Pseudomonas aeruginosa Probable glutamine synthetase (spuI)

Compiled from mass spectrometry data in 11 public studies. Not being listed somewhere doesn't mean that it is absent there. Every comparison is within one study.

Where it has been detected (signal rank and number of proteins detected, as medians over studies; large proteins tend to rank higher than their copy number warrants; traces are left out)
cultured cells	no. 550 of 3100 (8 studies, middle half 340 to 730)
intracellular in epithelial cells (Pseudomonas aeruginosa with Homo sapiens)	no. 1100 of 4200 (1 study)
cultured cells (Pseudomonas aeruginosa with Pseudomonas phage phiKZ)	no. 1100 of 3000 (2 studies, 890 to 1300)
cultured cells (Pseudomonas aeruginosa with Pseudomonas phage WCHPA-P1)	no. 1200 of 3400 (1 study)

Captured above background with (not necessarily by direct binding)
heme probe IW02 vs DMSO — probe-labelled, biotin-enriched proteins from Pseudomonas aeruginosa PAO1 cells — 2x (n=4)